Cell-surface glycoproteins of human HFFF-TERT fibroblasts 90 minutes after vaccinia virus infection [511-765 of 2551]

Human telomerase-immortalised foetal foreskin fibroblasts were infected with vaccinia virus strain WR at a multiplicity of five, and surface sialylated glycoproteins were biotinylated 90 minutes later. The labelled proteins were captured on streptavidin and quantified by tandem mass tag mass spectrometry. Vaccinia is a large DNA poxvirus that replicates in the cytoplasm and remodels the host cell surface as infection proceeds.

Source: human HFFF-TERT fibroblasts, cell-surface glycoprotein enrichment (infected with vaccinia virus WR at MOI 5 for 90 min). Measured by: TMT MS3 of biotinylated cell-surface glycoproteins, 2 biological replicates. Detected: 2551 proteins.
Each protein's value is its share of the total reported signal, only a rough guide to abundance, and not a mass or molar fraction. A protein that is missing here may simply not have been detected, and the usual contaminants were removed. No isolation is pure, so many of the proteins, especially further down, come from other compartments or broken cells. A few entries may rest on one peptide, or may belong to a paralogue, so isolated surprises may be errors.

NAALADL2 (Inactive N-acetylated-alpha-linked acidic dipeptidase-like protein 2): 0.029%, annotated in: membrane; EIF5A (Eukaryotic translation initiation factor 5A-1): 0.029%, annotated in: cytoplasm and nucleus; NPC1 (NPC intracellular cholesterol transporter 1): 0.029%, annotated in: late endosome membrane and lysosome; KIRREL3 (Kin of IRRE-like protein 3): 0.029%, annotated in: cell membrane and secreted; PLAU (Urokinase-type plasminogen activator): 0.029%, annotated in: secreted; JUP (Junction plakoglobin): 0.029%, annotated in: cell junction and adherens junction; CSF1 (Macrophage colony-stimulating factor 1): 0.028%, annotated in: cell membrane and secreted; MAP4 (Microtubule-associated protein 4): 0.028%, annotated in: cytoplasm and cytoskeleton; SLC9A6 (Sodium/hydrogen exchanger 6): 0.028%, annotated in: endosome membrane and recycling endosome membrane; LARP1B (La-related protein 1B): 0.028%; YWHAG (14-3-3 protein gamma): 0.028%, annotated in: cytoplasm and cytosol; GYPC (Glycophorin-C): 0.028%, annotated in: cell membrane; TUBB6 (Tubulin beta-6 chain): 0.028%, annotated in: cytoplasm and cytoskeleton; C3 (Complement C3): 0.028%, annotated in: secreted and cell surface; IL27RA (Interleukin-27 receptor subunit alpha): 0.028%, annotated in: membrane.
LRPAP1 (Alpha-2-macroglobulin receptor-associated protein): 0.027%, annotated in: rough endoplasmic reticulum lumen and endoplasmic reticulum; RNH1 (Ribonuclease inhibitor): 0.027%, annotated in: cytoplasm and nucleus; PCK2 (Phosphoenolpyruvate carboxykinase [GTP], mitochondrial): 0.027%, annotated in: mitochondrion; HSPD1 (60 kDa heat shock protein, mitochondrial): 0.027%, annotated in: mitochondrion; ORAI3 (Protein orai-3): 0.027%, annotated in: cell membrane; VSIR (V-type immunoglobulin domain-containing suppressor of T-cell activation): 0.027%, annotated in: cell membrane; DHCR7 (7-dehydrocholesterol reductase): 0.027%, annotated in: endoplasmic reticulum; CCDC47 (PAT complex subunit CCDC47): 0.027%, annotated in: endoplasmic reticulum and rough endoplasmic reticulum membrane; STAT1 (Signal transducer and activator of transcription 1-alpha/beta): 0.027%, annotated in: cytoplasm and nucleus; ANXA5 (Annexin A5): 0.027%; BMPR1A (Bone morphogenetic protein receptor type-1A): 0.027%, annotated in: cell membrane and cell surface; LARS1 (Leucine--tRNA ligase, cytoplasmic): 0.027%, annotated in: cytoplasm; ABCA1 (Phospholipid-transporting ATPase ABCA1): 0.027%, annotated in: cell membrane and endosome; TSPAN14 (Tetraspanin-14): 0.027%, annotated in: cell membrane; PDIA4 (Protein disulfide-isomerase A4): 0.026%, annotated in: endoplasmic reticulum and melanosome.
ACLY (ATP-citrate synthase): 0.026%, annotated in: cytoplasm and cytosol; TNFRSF10B (Tumor necrosis factor receptor superfamily member 10B): 0.026%, annotated in: membrane; HYOU1 (Hypoxia up-regulated protein 1): 0.026%, annotated in: endoplasmic reticulum; BTN3A3 (Butyrophilin subfamily 3 member A3): 0.026%, annotated in: cell membrane; SLC12A5 (Solute carrier family 12 member 5): 0.026%, annotated in: cell membrane and cell projection; MICB (MHC class I polypeptide-related sequence B): 0.026%, annotated in: cell membrane; TPM4 (Tropomyosin alpha-4 chain): 0.026%, annotated in: cytoplasm and cytoskeleton; EPB41L2 (Band 4.1-like protein 2): 0.026%, annotated in: cytoplasm and cytoskeleton; CAV1 (Caveolin-1): 0.026%, annotated in: Golgi and cell membrane; LRP10 (Low-density lipoprotein receptor-related protein 10): 0.025%, annotated in: membrane and coated pit; UBR4 (E3 ubiquitin-protein ligase UBR4): 0.025%, annotated in: cytoplasm and cytoskeleton; EMB (Embigin): 0.025%, annotated in: cell membrane and synapse; RAB5C (Ras-related protein Rab-5C): 0.025%, annotated in: cell membrane and early endosome membrane; RNF149 (E3 ubiquitin-protein ligase RNF149): 0.025%, annotated in: membrane; FKBP4 (Peptidyl-prolyl cis-trans isomerase FKBP4): 0.025%, annotated in: cytoplasm and cytosol.
CTTN (Src substrate cortactin): 0.025%, annotated in: cytoplasm and cytoskeleton; DSTN (Destrin): 0.025%; PRDX6 (Peroxiredoxin-6): 0.025%, annotated in: cytoplasm and lysosome; RYK (Tyrosine-protein kinase RYK): 0.025%, annotated in: membrane and nucleus; ADAM23 (Disintegrin and metalloproteinase domain-containing protein 23): 0.025%, annotated in: cell membrane and secreted; PRKCA (Protein kinase C alpha type): 0.025%, annotated in: cytoplasm and cell membrane; UBA1 (Ubiquitin-like modifier-activating enzyme 1): 0.025%, annotated in: cytoplasm and mitochondrion; CLTC (Clathrin heavy chain 1): 0.025%, annotated in: cytoplasmic vesicle membrane and membrane; AOC1 (Diamine oxidase [copper-containing]): 0.025%, annotated in: secreted and extracellular space; EMILIN1 (EMILIN-1): 0.025%, annotated in: secreted and extracellular space; CCT8 (T-complex protein 1 subunit theta): 0.024%, annotated in: cytoplasm and cytoskeleton; HSPB1 (Heat shock protein beta-1): 0.024%, annotated in: cytoplasm and nucleus; LGALS3 (Galectin-3): 0.024%, annotated in: cytoplasm and nucleus; ORAI1 (Calcium release-activated calcium channel protein 1): 0.024%, annotated in: cell membrane and basolateral cell membrane; FZD8 (Frizzled-8): 0.024%, annotated in: membrane and Golgi.
CAPN2 (Calpain-2 catalytic subunit): 0.024%, annotated in: cytoplasm and cell membrane; GNAI3 (Guanine nucleotide-binding protein G(i) subunit alpha-3): 0.024%, annotated in: cytoplasm and cell membrane; LIMS1 (LIM and senescent cell antigen-like-containing domain protein 1): 0.024%, annotated in: cell junction and focal adhesion; TDRD6 (Tudor domain-containing protein 6): 0.024%, annotated in: cytoplasm; PCDHGA10 (Protocadherin gamma-A10): 0.024%, annotated in: cell membrane; RER1 (Protein RER1): 0.024%, annotated in: Golgi; BRD9 (Bromodomain-containing protein 9): 0.024%, annotated in: nucleus; DPYSL2 (Dihydropyrimidinase-related protein 2): 0.024%, annotated in: cytoplasm and cytosol; SLC9A7 (Sodium/hydrogen exchanger 7): 0.024%, annotated in: Golgi and recycling endosome membrane; FBN2 (Fibrillin-2): 0.024%, annotated in: secreted and extracellular space; ACAT1 (Acetyl-CoA acetyltransferase, mitochondrial): 0.024%, annotated in: mitochondrion; PLOD2 (Procollagen-lysine,2-oxoglutarate 5-dioxygenase 2): 0.024%, annotated in: rough endoplasmic reticulum membrane; RARS1 (Arginine--tRNA ligase, cytoplasmic): 0.024%, annotated in: cytoplasm and cytosol; PHGDH (D-3-phosphoglycerate dehydrogenase): 0.024%; ERO1A (ERO1-like protein alpha): 0.023%, annotated in: endoplasmic reticulum and Golgi.
THBS2 (Thrombospondin-2): 0.023%; MICA (MHC class I polypeptide-related sequence A): 0.023%, annotated in: cell membrane and cytoplasm; TNFRSF1A (Tumor necrosis factor receptor superfamily member 1A): 0.023%, annotated in: cell membrane and Golgi; S100A10 (Protein S100-A10): 0.023%; SLC17A5 (Sialin): 0.023%, annotated in: basolateral cell membrane and cytoplasmic vesicle; CNNM4 (Metal transporter CNNM4): 0.023%, annotated in: cell membrane; BDKRB2 (B2 bradykinin receptor): 0.023%, annotated in: cell membrane; RAB13 (Ras-related protein Rab-13): 0.023%, annotated in: cell membrane and cytoplasmic vesicle membrane; CCT3 (T-complex protein 1 subunit gamma): 0.023%, annotated in: cytoplasm; NPEPPS (Puromycin-sensitive aminopeptidase): 0.022%, annotated in: cytoplasm and cytosol; ZC3HAV1 (Zinc finger CCCH-type antiviral protein 1): 0.022%, annotated in: cytoplasm and nucleus; CORIN (Atrial natriuretic peptide-converting enzyme): 0.022%, annotated in: cell membrane and secreted; TXN (Thioredoxin): 0.022%, annotated in: nucleus and cytoplasm; SCARB1 (Scavenger receptor class B member 1): 0.022%, annotated in: cell membrane and membrane; NOTCH1 (Neurogenic locus notch homolog protein 1): 0.022%, annotated in: cell membrane and late endosome membrane.
NLGN3 (Neuroligin-3): 0.022%, annotated in: cell membrane and synapse; PCDHGA6 (Protocadherin gamma-A6): 0.022%, annotated in: cell membrane; CAP1 (Adenylyl cyclase-associated protein 1): 0.022%, annotated in: cell membrane; ANKH (Mineralization regulator ANKH): 0.022%, annotated in: cell membrane; CD274 (Programmed cell death 1 ligand 1): 0.022%, annotated in: cell membrane and early endosome membrane; RBM39 (RNA-binding protein 39): 0.022%, annotated in: nucleus; MFSD6 (Major facilitator superfamily domain-containing protein 6): 0.022%, annotated in: membrane; PTN (Pleiotrophin): 0.022%, annotated in: secreted; NCAM1 (Neural cell adhesion molecule 1): 0.021%, annotated in: cell membrane and secreted; ALPL (Alkaline phosphatase, tissue-nonspecific isozyme): 0.021%, annotated in: cell membrane and extracellular vesicle membrane; EPRS1 (Bifunctional glutamate/proline--tRNA ligase): 0.021%, annotated in: cytoplasm and cytosol; ARF3 (ADP-ribosylation factor 3): 0.021%, annotated in: Golgi and cytoplasm; HNRNPK (Heterogeneous nuclear ribonucleoprotein K): 0.021%, annotated in: cytoplasm and nucleus; ENO3 (Beta-enolase): 0.021%, annotated in: cytoplasm; TMED9 (Transmembrane emp24 domain-containing protein 9): 0.021%, annotated in: endoplasmic reticulum and Golgi.
RPS20 (Small ribosomal subunit protein uS10): 0.021%, annotated in: cytoplasm; LRRC8A (Volume-regulated anion channel subunit LRRC8A): 0.021%, annotated in: cell membrane and lysosome; ATP2A3 (Sarcoplasmic/endoplasmic reticulum calcium ATPase 3): 0.021%, annotated in: nucleus and endoplasmic reticulum; G6PD (Glucose-6-phosphate 1-dehydrogenase): 0.021%, annotated in: cytoplasm and cytosol; CYFIP1 (Cytoplasmic FMR1-interacting protein 1): 0.021%, annotated in: cytoplasm and perinuclear region; TUBB (Tubulin beta chain): 0.021%, annotated in: cytoplasm and cytoskeleton; USO1 (General vesicular transport factor p115): 0.02%, annotated in: cytoplasm and cytosol; TSPAN6 (Tetraspanin-6): 0.02%, annotated in: membrane; PALS2 (Protein PALS2): 0.02%, annotated in: membrane; CDC42 (Cell division control protein 42 homolog): 0.02%, annotated in: cell membrane and cytoplasm; TMEM154 (Transmembrane protein 154): 0.02%, annotated in: membrane; SERPINE1 (Plasminogen activator inhibitor 1): 0.02%, annotated in: secreted; EIF4G2 (Eukaryotic translation initiation factor 4 gamma 2): 0.02%; TUFM (Elongation factor Tu, mitochondrial): 0.02%, annotated in: mitochondrion; NUCB1 (Nucleobindin-1): 0.02%, annotated in: Golgi and cytoplasm.
APCDD1 (Protein APCDD1): 0.02%, annotated in: cell membrane; EIF4G1 (Eukaryotic translation initiation factor 4 gamma 1): 0.02%, annotated in: cytoplasm and nucleus; IGFBP7 (Insulin-like growth factor-binding protein 7): 0.02%, annotated in: secreted; SEC31A (Protein transport protein Sec31A): 0.02%, annotated in: cytoplasm and cytoplasmic vesicle; TMX3 (Protein disulfide-isomerase TMX3): 0.02%, annotated in: endoplasmic reticulum; FAM171A1 (Protein FAM171A1): 0.02%, annotated in: cell membrane; ERAP1 (Endoplasmic reticulum aminopeptidase 1): 0.02%, annotated in: endoplasmic reticulum; RDX (Radixin): 0.02%, annotated in: cell membrane and cytoplasm; PCNA (Proliferating cell nuclear antigen): 0.02%, annotated in: nucleus; SDF4 (45 kDa calcium-binding protein): 0.02%, annotated in: Golgi and cytoplasm; KIAA0319L (Dyslexia-associated protein KIAA0319-like protein): 0.019%, annotated in: cytoplasmic granule membrane and Golgi; TUBA1C (Tubulin alpha-1C chain): 0.019%, annotated in: cytoplasm and cytoskeleton; DHCR24 (Delta(24)-sterol reductase): 0.019%, annotated in: endoplasmic reticulum and Golgi; GLS (Glutaminase kidney isoform, mitochondrial): 0.019%, annotated in: mitochondrion and cytoplasm; PDIA6 (Protein disulfide-isomerase A6): 0.019%, annotated in: endoplasmic reticulum and cell membrane.
YIPF5 (Protein YIPF5): 0.019%, annotated in: endoplasmic reticulum and Golgi; RPS12 (Small ribosomal subunit protein eS12): 0.019%, annotated in: cytoplasm and nucleus; CAND2 (Cullin-associated NEDD8-dissociated protein 2): 0.019%, annotated in: nucleus; SLC25A1 (Tricarboxylate transport protein, mitochondrial): 0.019%, annotated in: mitochondrion; EIF3CL (Eukaryotic translation initiation factor 3 subunit C-like protein): 0.019%, annotated in: cytoplasm; PFKL (ATP-dependent 6-phosphofructokinase, liver type): 0.019%, annotated in: cytoplasm; CD81 (CD81 antigen): 0.019%, annotated in: cell membrane and basolateral cell membrane; CORO1C (Coronin-1C): 0.019%, annotated in: cell membrane and cell projection; SNAP23 (Synaptosomal-associated protein 23): 0.019%, annotated in: cell membrane and synapse; ILK (Scaffold protein ILK): 0.019%, annotated in: cell junction and focal adhesion; ERP44 (Endoplasmic reticulum resident protein 44): 0.019%, annotated in: endoplasmic reticulum; SFN (14-3-3 protein sigma): 0.019%, annotated in: cytoplasm and nucleus; SORT1 (Sortilin): 0.019%, annotated in: Golgi and endosome membrane; ZFYVE26 (Zinc finger FYVE domain-containing protein 26): 0.019%, annotated in: cytoplasm and cytoskeleton; LMNA (Prelamin-A/C): 0.018%, annotated in: nucleus and nucleoplasm.
PLEC (Plectin): 0.018%, annotated in: cytoplasm and cytoskeleton; CCN1 (CCN family member 1): 0.018%, annotated in: secreted; DDX46 (Probable ATP-dependent RNA helicase DDX46): 0.018%, annotated in: nucleus and cajal body; PCBP3 (Poly(rC)-binding protein 3): 0.018%, annotated in: cytoplasm; DOCK10 (Dedicator of cytokinesis protein 10): 0.018%, annotated in: nucleus and cytoplasm; GPR68 (G-protein coupled receptor 68): 0.018%, annotated in: cell membrane; CAPZB (F-actin-capping protein subunit beta): 0.018%, annotated in: cytoplasm and cytoskeleton; ACKR4 (Atypical chemokine receptor 4): 0.018%, annotated in: early endosome and recycling endosome; KIF7 (Kinesin-like protein KIF7): 0.018%, found in 1 of 2, annotated in: cell projection and cilium; CMKLR2 (Chemerin-like receptor 2): 0.018%, annotated in: cell membrane; LYPD3 (Ly6/PLAUR domain-containing protein 3): 0.018%, annotated in: cell membrane; SLC19A1 (Reduced folate transporter): 0.018%, annotated in: cell membrane and apical cell membrane; P4HA1 (Prolyl 4-hydroxylase subunit alpha-1): 0.017%, annotated in: endoplasmic reticulum; HGFAC (Hepatocyte growth factor activator serine protease): 0.017%, annotated in: secreted; ATP11C (Phospholipid-transporting ATPase IG): 0.017%, annotated in: cell membrane and endoplasmic reticulum.
LRIG1 (Leucine-rich repeats and immunoglobulin-like domains protein 1): 0.017%, annotated in: cell membrane; LIFR (Leukemia inhibitory factor receptor): 0.017%, annotated in: cell membrane and secreted; SCAMP3 (Secretory carrier-associated membrane protein 3): 0.017%, annotated in: membrane; GARS1 (Glycine--tRNA ligase): 0.017%, annotated in: cytoplasm and cell projection; LAMB1 (Laminin subunit beta-1): 0.017%, annotated in: secreted and extracellular space; MYO1B (Unconventional myosin-Ib): 0.017%; MYORG (Myogenesis-regulating glycosidase): 0.017%, annotated in: nucleus and endoplasmic reticulum; S100A11 (Protein S100-A11): 0.017%, annotated in: cytoplasm and nucleus; RHOJ (Rho-related GTP-binding protein RhoJ): 0.016%, annotated in: cell membrane; RAP1A (Ras-related protein Rap-1A): 0.016%, annotated in: cell membrane and cytoplasm; SPPL2B (Signal peptide peptidase-like 2B): 0.016%, annotated in: cell membrane and Golgi; FAM114A1 (Protein NOXP20): 0.016%, annotated in: cytoplasm; GBE1 (1,4-alpha-glucan-branching enzyme): 0.016%; RAN (GTP-binding nuclear protein Ran): 0.016%, annotated in: nucleus and cytoplasm; CCDC80 (Coiled-coil domain-containing protein 80): 0.016%, annotated in: secreted and extracellular space.
RHOG (Rho-related GTP-binding protein RhoG): 0.016%, annotated in: cell membrane; ASPH (Aspartyl/asparaginyl beta-hydroxylase): 0.016%, annotated in: endoplasmic reticulum and sarcoplasmic reticulum membrane; ATP5F1A (ATP synthase F(1) complex subunit alpha, mitochondrial): 0.016%, annotated in: mitochondrion and cell membrane; GSPT1 (Eukaryotic peptide chain release factor GTP-binding subunit ERF3A): 0.016%; VPS35 (Vacuolar protein sorting-associated protein 35): 0.016%, annotated in: cytoplasm and membrane; SLC22A4 (Solute carrier family 22 member 4): 0.016%, annotated in: apical cell membrane and basal cell membrane; CTNNA2 (Catenin alpha-2): 0.016%, annotated in: cell membrane and cytoplasm; PCCB (Propionyl-CoA carboxylase beta chain, mitochondrial): 0.016%, annotated in: mitochondrion; TAOK3 (Serine/threonine-protein kinase TAO3): 0.016%, annotated in: cytoplasm and cell membrane; CDC37 (Hsp90 co-chaperone Cdc37): 0.016%, annotated in: cytoplasm; CDK13 (Cyclin-dependent kinase 13): 0.016%, annotated in: nucleus; ANXA7 (Annexin A7): 0.016%; TOMM70 (Mitochondrial import receptor subunit TOM70): 0.016%, annotated in: mitochondrion; PRDX4 (Peroxiredoxin-4): 0.016%, annotated in: cytoplasm and endoplasmic reticulum; GPR161 (G-protein coupled receptor 161): 0.016%, annotated in: cell projection and cilium membrane.
EHD4 (EH domain-containing protein 4): 0.016%, annotated in: early endosome membrane and recycling endosome membrane; ZYX (Zyxin): 0.016%, annotated in: cytoplasm and cytoskeleton; ATP7A (Copper-transporting ATPase 1): 0.016%, annotated in: Golgi and cell membrane; NAPG (Gamma-soluble NSF attachment protein): 0.016%, annotated in: membrane and Golgi; AP2A1 (AP-2 complex subunit alpha-1): 0.016%, annotated in: cell membrane and membrane; CRTAP (Cartilage-associated protein): 0.016%, annotated in: secreted and extracellular space; FMC1 (Protein FMC1 homolog): 0.015%, annotated in: mitochondrion; ISG15 (Ubiquitin-like protein ISG15): 0.015%, annotated in: cytoplasm and secreted; RAB18 (Ras-related protein Rab-18): 0.015%, annotated in: endoplasmic reticulum and Golgi; PSAP (Prosaposin): 0.015%, annotated in: lysosome and secreted; PYGB (Glycogen phosphorylase, brain form): 0.015%; ADGRE2 (Adhesion G protein-coupled receptor E2): 0.015%, annotated in: cell membrane and cell projection; TECR (Very-long-chain enoyl-CoA reductase): 0.015%, annotated in: endoplasmic reticulum; SLC29A2 (Equilibrative nucleoside transporter 2): 0.015%, annotated in: apical cell membrane and basolateral cell membrane; ABCB1 (ATP-dependent translocase ABCB1): 0.015%, annotated in: cell membrane and apical cell membrane.
NAGPA (N-acetylglucosamine-1-phosphodiester alpha-N-acetylglucosaminidase): 0.015%, annotated in: Golgi; PLXNC1 (Plexin-C1): 0.015%, annotated in: membrane; ICOSLG (ICOS ligand): 0.015%, annotated in: cell membrane; CLEC1A (C-type lectin domain family 1 member A): 0.015%, annotated in: membrane; FEN1 (Flap endonuclease 1): 0.015%, annotated in: nucleus and nucleolus; SLC12A9 (Solute carrier family 12 member 9): 0.015%, annotated in: cell membrane and lysosome; SLC2A10 (Solute carrier family 2, facilitated glucose transporter member 10): 0.015%, annotated in: endomembrane system and cytoplasm; FBLN5 (Fibulin-5): 0.015%, annotated in: secreted and extracellular space; GNAO1 (Guanine nucleotide-binding protein G(o) subunit alpha): 0.015%, annotated in: cell membrane and membrane; APLP2 (Amyloid beta precursor like protein 2): 0.015%, annotated in: cell membrane and nucleus; COPA (Coatomer subunit alpha): 0.015%, annotated in: cytoplasm and Golgi; SERINC5 (Serine incorporator 5): 0.015%, annotated in: cell membrane and cytoplasm; S1PR5 (Sphingosine 1-phosphate receptor 5): 0.015%, annotated in: cell membrane; CLCN3 (H(+)/Cl(-) exchange transporter 3): 0.015%, annotated in: early endosome membrane and late endosome membrane; VLDLR (Very low-density lipoprotein receptor): 0.015%, annotated in: cell membrane and membrane.
TUBB2A (Tubulin beta-2A chain): 0.014%, annotated in: cytoplasm and cytoskeleton; HM13 (Signal peptide peptidase): 0.014%, annotated in: endoplasmic reticulum and membrane; PTPN11 (Tyrosine-protein phosphatase non-receptor type 11): 0.014%, annotated in: cytoplasm and nucleus; AKR1B1 (Aldo-keto reductase family 1 member B1): 0.014%, annotated in: cytoplasm; QSOX2 (Sulfhydryl oxidase 2): 0.014%, annotated in: membrane and secreted; VAT1 (Synaptic vesicle membrane protein VAT-1 homolog): 0.014%, annotated in: cytoplasm and mitochondrion; BTN3A2 (Butyrophilin subfamily 3 member A2): 0.014%, annotated in: cell membrane; TXNDC15 (Thioredoxin domain-containing protein 15): 0.014%, annotated in: cell projection and cilium membrane; SLC25A24 (Mitochondrial adenyl nucleotide antiporter SLC25A24): 0.014%, annotated in: mitochondrion; ASNS (Asparagine synthetase [glutamine-hydrolyzing]): 0.014%; GBA1 (Lysosomal acid glucosylceramidase): 0.014%, annotated in: lysosome; CTNNB1 (Catenin beta-1): 0.014%, annotated in: cytoplasm and nucleus; LMAN2 (Vesicular integral-membrane protein VIP36): 0.014%, annotated in: endoplasmic reticulum and Golgi; SLC43A1 (Large neutral amino acids transporter small subunit 3): 0.014%, annotated in: cell membrane and apical cell membrane; MAPK1 (Mitogen-activated protein kinase 1): 0.014%, annotated in: cytoplasm and cytoskeleton.
CAPNS1 (Calpain small subunit 1): 0.014%, annotated in: cytoplasm and cell membrane; PLXNB1 (Plexin-B1): 0.014%, annotated in: cell membrane and secreted; SURF4 (Surfeit locus protein 4): 0.014%, annotated in: endoplasmic reticulum and Golgi; HMCN1 (Hemicentin-1): 0.014%, annotated in: secreted and extracellular space; TMEM26 (Transmembrane protein 26): 0.014%, annotated in: membrane; UQCRC2 (Cytochrome b-c1 complex subunit 2, mitochondrial): 0.014%, annotated in: mitochondrion; BZW2 (eIF5-mimic protein 1): 0.014%, annotated in: cytoplasm; EEF1D (Elongation factor 1-delta): 0.014%, annotated in: nucleus; DYNC1LI1 (Cytoplasmic dynein 1 light intermediate chain 1): 0.014%, annotated in: cytoplasm and chromosome; RAB35 (Ras-related protein Rab-35): 0.014%, annotated in: cell membrane and membrane; PLPP1 (Phospholipid phosphatase 1): 0.014%, annotated in: cell membrane and apical cell membrane; BCAP31 (B-cell receptor-associated protein 31): 0.014%, annotated in: endoplasmic reticulum; TMEM63B (Mechanosensitive cation channel TMEM63B): 0.014%, annotated in: cell membrane and endoplasmic reticulum; TRPM4 (Transient receptor potential cation channel subfamily M member 4): 0.014%, annotated in: cell membrane and endoplasmic reticulum; MGAT1 (Alpha-1,3-mannosyl-glycoprotein 2-beta-N-acetylglucosaminyltransferase): 0.014%, annotated in: Golgi and cytoplasm.